Gallus gallus LOC107054982, Oxoglutarate dehydrogenase (succinyl-transferring)

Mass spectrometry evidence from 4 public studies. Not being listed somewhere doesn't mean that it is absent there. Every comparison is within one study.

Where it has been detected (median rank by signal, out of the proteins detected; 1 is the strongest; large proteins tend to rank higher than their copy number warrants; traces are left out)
midbrain [rank 450 of 5800 (1 study)]
breast muscle [rank 220 of 1300 (1 study)]
chondrogenic micromass culture [rank 860 of 5900 (1 study)]

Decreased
day 15 vs day 1 of chondrogenic culture — chondrogenic micromass cultures from chicken embryonic limb bud chondroprogenitor cells — 2.5× (n=3)

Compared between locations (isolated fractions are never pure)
migrasomes (trypsin) vs cell body — Gallus gallus embryo cells — 2.5× higher (n=2)